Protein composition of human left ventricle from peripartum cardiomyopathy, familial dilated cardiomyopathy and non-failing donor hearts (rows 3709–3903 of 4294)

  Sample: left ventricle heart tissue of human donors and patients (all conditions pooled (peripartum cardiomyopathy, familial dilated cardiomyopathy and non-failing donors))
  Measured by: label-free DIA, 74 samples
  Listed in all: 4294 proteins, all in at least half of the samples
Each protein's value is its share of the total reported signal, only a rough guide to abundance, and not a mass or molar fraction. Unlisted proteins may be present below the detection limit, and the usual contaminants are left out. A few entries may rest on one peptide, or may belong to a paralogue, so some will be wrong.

rank,gene,name,abundance (ppm)
3709,MYOZ1,Myozenin-1,2
3710,LSM6,U6 snRNA-associated Sm-like protein LSm6,2
3711,FRY,Protein furry homolog,2
3712,USP10,Ubiquitin carboxyl-terminal hydrolase 10,2
3713,KIFBP,KIF-binding protein,2
3714,PGGT1B,Geranylgeranyl transferase type-1 subunit beta,2
3715,INPPL1,"Phosphatidylinositol 3,4,5-trisphosphate 5-phosphatase 2",2
3716,GOLIM4,Golgi integral membrane protein 4,2
3717,APOL1,Apolipoprotein L1,2
3718,SRRM1,Serine/arginine repetitive matrix protein 1,2
3719,NGFR,Tumor necrosis factor receptor superfamily member 16,2
3720,EPB42,Protein 4.2,2
3721,FGGY,FGGY carbohydrate kinase domain-containing protein,2
3722,ALPK3,Alpha-protein kinase 3,2
3723,MLST8,Target of rapamycin complex subunit LST8,2
3724,CTSH,Pro-cathepsin H,2
3725,COL8A1,Collagen alpha-1(VIII) chain,2
3726,LXN,Latexin,2
3727,RCHY1,RING finger and CHY zinc finger domain-containing protein 1,2
3728,KIF1C/KIF16B/KIF13A/…,Kinesin-like protein KIF1C,2
3729,SUMO1,Small ubiquitin-related modifier 1,2
3730,MEAK7,MTOR-associated protein MEAK7,2
3731,NAP1L5,Nucleosome assembly protein 1-like 5,2
3732,BICD2,Protein bicaudal D homolog 2,2
3733,PTPN6,Tyrosine-protein phosphatase non-receptor type 6,2
3734,L1CAM,Neural cell adhesion molecule L1,2
3735,RPA1,Replication protein A 70 kDa DNA-binding subunit,2
3736,BAK1,Bcl-2 homologous antagonist/killer,1.9
3737,SYAP1,Synapse-associated protein 1,1.9
3738,GNAQ,Guanine nucleotide-binding protein G(q) subunit alpha,1.9
3739,BRCC3,Lys-63-specific deubiquitinase BRCC36,1.9
3740,RPAP3,RNA polymerase II-associated protein 3,1.9
3741,PSME3,Proteasome activator complex subunit 3,1.9
3742,ARHGAP10,Rho GTPase-activating protein 10,1.9
3743,EPS8,Epidermal growth factor receptor kinase substrate 8,1.9
3744,LRSAM1,E3 ubiquitin-protein ligase LRSAM1,1.9
3745,IRF6,Interferon regulatory factor 6,1.9
3746,PHKG2,"Phosphorylase b kinase gamma catalytic chain, liver/testis isoform",1.9
3747,VPS51,Vacuolar protein sorting-associated protein 51 homolog,1.9
3748,HDAC2,Histone deacetylase 2,1.9
3749,CYFIP2,Cytoplasmic FMR1-interacting protein 2,1.9
3750,ZW10,Centromere/kinetochore protein zw10 homolog,1.9
3751,AGPS,"Alkyldihydroxyacetonephosphate synthase, peroxisomal",1.9
3752,ECE1,Endothelin-converting enzyme 1,1.9
3753,PLEKHA7,Pleckstrin homology domain-containing family A member 7,1.9
3754,NXN,Nucleoredoxin,1.9
3755,CDK4,Cyclin-dependent kinase 4,1.9
3756,PPP3CA,Protein phosphatase 3 catalytic subunit alpha,1.9
3757,F11R,Junctional adhesion molecule A,1.9
3758,F10,Coagulation factor X,1.9
3759,STIM1,Stromal interaction molecule 1,1.9
3760,SDC4,Syndecan-4,1.9
3761,MAN2B1,Lysosomal alpha-mannosidase,1.9
3762,GDE1,Glycerophosphodiester phosphodiesterase 1,1.9
3763,TP53RK,EKC/KEOPS complex subunit TP53RK,1.9
3764,SLC12A7,Solute carrier family 12 member 7,1.9
3765,ARHGEF2,Rho guanine nucleotide exchange factor 2,1.8
3766,TMOD2,Tropomodulin-2,1.8
3767,MRI1,Methylthioribose-1-phosphate isomerase,1.8
3768,DCAKD,Dephospho-CoA kinase domain-containing protein,1.8
3769,RAP1GDS1,Rap1 GTPase-GDP dissociation stimulator 1,1.8
3770,CIAO3,Cytosolic iron-sulfur assembly component 3,1.8
3771,BNIP3L,BCL2/adenovirus E1B 19 kDa protein-interacting protein 3-like,1.8
3772,AGO2,Protein argonaute-2,1.8
3773,ANKS1A,Ankyrin repeat and SAM domain-containing protein 1A,1.8
3774,DENND4C,DENN domain-containing protein 4C,1.8
3775,CALCOCO1,Calcium-binding and coiled-coil domain-containing protein 1,1.8
3776,SCFD2,Sec1 family domain-containing protein 2,1.8
3777,SRPK2,SRSF protein kinase 2,1.8
3778,RAB3GAP1,Rab3 GTPase-activating protein catalytic subunit,1.8
3779,CC2D1A,Coiled-coil and C2 domain-containing protein 1A,1.8
3780,AP3S1,AP-3 complex subunit sigma-1,1.8
3781,PEX1,Peroxisomal ATPase PEX1,1.8
3782,CASP7,Caspase-7,1.8
3783,TRAPPC10,Trafficking protein particle complex subunit 10,1.8
3784,WDR82,WD repeat-containing protein 82,1.8
3785,TIMP2,Metalloproteinase inhibitor 2,1.7
3786,IFI30,Gamma-interferon-inducible lysosomal thiol reductase,1.7
3787,RNF170,E3 ubiquitin-protein ligase RNF170,1.7
3788,KANK1,KN motif and ankyrin repeat domain-containing protein 1,1.7
3789,DDX18,ATP-dependent RNA helicase DDX18,1.7
3790,CPSF3,Cleavage and polyadenylation specificity factor subunit 3,1.7
3791,VSIG4,V-set and immunoglobulin domain-containing protein 4,1.7
3792,AKT3,RAC-gamma serine/threonine-protein kinase,1.7
3793,SLTM,SAFB-like transcription modulator,1.7
3794,SNX4,Sorting nexin-4,1.7
3795,VPS33A,Vacuolar protein sorting-associated protein 33A,1.7
3796,ISG15,Ubiquitin-like protein ISG15,1.7
3797,CD82,CD82 antigen,1.7
3798,PRPF6,Pre-mRNA-processing factor 6,1.7
3799,MRPL32,Large ribosomal subunit protein bL32m,1.7
3800,MACROH2A2,Core histone macro-H2A.2,1.7
3801,STK39,STE20/SPS1-related proline-alanine-rich protein kinase,1.7
3802,TBC1D1,TBC1 domain family member 1,1.7
3803,ADRM1,Proteasomal ubiquitin receptor ADRM1,1.7
3804,RIMOC1,RAB7A-interacting MON1-CCZ1 complex subunit 1,1.7
3805,TCEAL4,Transcription elongation factor A protein-like 4,1.7
3806,TRIP4,Activating signal cointegrator 1,1.7
3807,KRT7,"Keratin, type II cytoskeletal 7",1.7
3808,SLC25A42,Mitochondrial coenzyme A transporter SLC25A42,1.7
3809,ARIH1,E3 ubiquitin-protein ligase ARIH1,1.7
3810,SHOC2,Leucine-rich repeat protein SHOC-2,1.7
3811,IDI1,Isopentenyl-diphosphate Delta-isomerase 1,1.7
3812,COX15,Heme A synthase COX15,1.7
3813,DHRS1,Dehydrogenase/reductase SDR family member 1,1.7
3814,SCRIB,Protein scribble homolog,1.7
3815,BCLAF1,Bcl-2-associated transcription factor 1,1.7
3816,CCDC93,Coiled-coil domain-containing protein 93,1.7
3817,CD248,Endosialin,1.7
3818,PLCL2,Inactive phospholipase C-like protein 2,1.6
3819,CXCL12,Stromal cell-derived factor 1,1.6
3820,SH3PXD2B,SH3 and PX domain-containing protein 2B,1.6
3821,PPP6R2,Serine/threonine-protein phosphatase 6 regulatory subunit 2,1.6
3822,CAMK1,Calcium/calmodulin-dependent protein kinase type 1,1.6
3823,DHCR7,7-dehydrocholesterol reductase,1.6
3824,BAG5,BAG family molecular chaperone regulator 5,1.6
3825,SLPI,Antileukoproteinase,1.6
3826,POF1B,Protein POF1B,1.6
3827,CRTAP,Cartilage-associated protein,1.6
3828,DTD1,D-aminoacyl-tRNA deacylase 1,1.6
3829,TGOLN2,Trans-Golgi network integral membrane protein 2,1.6
3830,PKN1,Serine/threonine-protein kinase N1,1.6
3831,AP1M1,AP-1 complex subunit mu-1,1.6
3832,SEC24D,Protein transport protein Sec24D,1.6
3833,BAG1,BAG family molecular chaperone regulator 1,1.6
3834,PC,"Pyruvate carboxylase, mitochondrial",1.6
3835,SLAIN2,SLAIN motif-containing protein 2,1.6
3836,TNFSF13B,Tumor necrosis factor ligand superfamily member 13B,1.6
3837,SLC44A1,Choline transporter-like protein 1,1.6
3838,FTO,Alpha-ketoglutarate-dependent dioxygenase FTO,1.6
3839,PPP1R18,Phostensin,1.6
3840,IGLV3-10/IGLV3-25,Immunoglobulin lambda variable 3-10,1.6
3841,TMT1B,Thiol S-methyltransferase TMT1B,1.6
3842,TOP1,DNA topoisomerase 1,1.6
3843,EIPR1,EARP and GARP complex-interacting protein 1,1.6
3844,OSGEPL1,"tRNA N6-adenosine threonylcarbamoyltransferase, mitochondrial",1.6
3845,ZNF706,Zinc finger protein 706,1.5
3846,OSTM1,Osteopetrosis-associated transmembrane protein 1,1.5
3847,SCN7A,Sodium channel protein type 7 subunit alpha,1.5
3848,SF3B6,Splicing factor 3B subunit 6,1.5
3849,OMD,Osteomodulin,1.5
3850,FBLL1/FBL,RNA 2'-O-methyltransferase FBLL1,1.5
3851,SLC16A2,Monocarboxylate transporter 8,1.5
3852,GABARAPL1,Gamma-aminobutyric acid receptor-associated protein-like 1,1.5
3853,CADPS,Calcium-dependent secretion activator 1,1.5
3854,PPFIA1,Liprin-alpha-1,1.5
3855,PPBP,Platelet basic protein,1.5
3856,DHRS7C,Dehydrogenase/reductase SDR family member 7C,1.5
3857,GGH,Gamma-glutamyl hydrolase,1.5
3858,MRPS12,Small ribosomal subunit protein uS12m,1.5
3859,PTRH1,Peptidyl-tRNA hydrolase,1.5
3860,NUCKS1,Nuclear ubiquitous casein and cyclin-dependent kinase substrate 1,1.5
3861,CASK,Peripheral plasma membrane protein CASK,1.5
3862,PNN,Pinin,1.5
3863,SRSF5,Serine/arginine-rich splicing factor 5,1.5
3864,COG3,Conserved oligomeric Golgi complex subunit 3,1.5
3865,CFAP46,Cilia- and flagella-associated protein 46,1.5
3866,ACOX1,Peroxisomal acyl-coenzyme A oxidase 1,1.5
3867,POLR2D,DNA-directed RNA polymerase II subunit RPB4,1.5
3868,NBAS,NBAS subunit of NRZ tethering complex,1.5
3869,OCIAD2,OCIA domain-containing protein 2,1.5
3870,RAB8B,Ras-related protein Rab-8B,1.5
3871,DIAPH2,Protein diaphanous homolog 2,1.5
3872,IWS1,Protein IWS1 homolog,1.4
3873,GDPGP1,GDP-D-glucose phosphorylase 1,1.4
3874,RHCE/RHD,Blood group Rh(CE) polypeptide,1.4
3875,NAAA,N-acylethanolamine-hydrolyzing acid amidase,1.4
3876,FNTB,Protein farnesyltransferase subunit beta,1.4
3877,PRRC2C,Protein PRRC2C,1.4
3878,PRPF40A,Pre-mRNA-processing factor 40 homolog A,1.4
3879,DNAJC13,DnaJ homolog subfamily C member 13,1.4
3880,KALRN,Kalirin,1.4
3881,UBA2,SUMO-activating enzyme subunit 2,1.4
3882,BPNT2,"Golgi-resident adenosine 3',5'-bisphosphate 3'-phosphatase",1.4
3883,PLCB3,"1-phosphatidylinositol 4,5-bisphosphate phosphodiesterase beta-3",1.4
3884,ACOT7,Cytosolic acyl coenzyme A thioester hydrolase,1.4
3885,GPAA1,GPI-anchor transamidase component GPAA1,1.4
3886,DDHD2,Triacylglycerol hydrolase DDHD2,1.4
3887,FBXO7,F-box only protein 7,1.4
3888,FHIP2A,FHF complex subunit HOOK interacting protein 2A,1.4
3889,SLFN5,Schlafen family member 5,1.4
3890,NOP56,Nucleolar protein 56,1.4
3891,SNRPD1,Small nuclear ribonucleoprotein Sm D1,1.4
3892,IFIT3,Interferon-induced protein with tetratricopeptide repeats 3,1.4
3893,TFB2M,"Dimethyladenosine transferase 2, mitochondrial",1.4
3894,TM9SF2,Transmembrane 9 superfamily member 2,1.4
3895,CNOT1,CCR4-NOT transcription complex subunit 1,1.4
3896,RAB4B,Ras-related protein Rab-4B,1.4
3897,SEL1L,Protein sel-1 homolog 1,1.4
3898,STARD10,START domain-containing protein 10,1.4
3899,PLA2G2A,"Phospholipase A2, membrane associated",1.4
3900,CHERP,Calcium homeostasis endoplasmic reticulum protein,1.4
3901,TOMM34,Mitochondrial import receptor subunit TOM34,1.4
3902,CD38,ADP-ribosyl cyclase/cyclic ADP-ribose hydrolase 1,1.4
3903,MYOT,Myotilin,1.4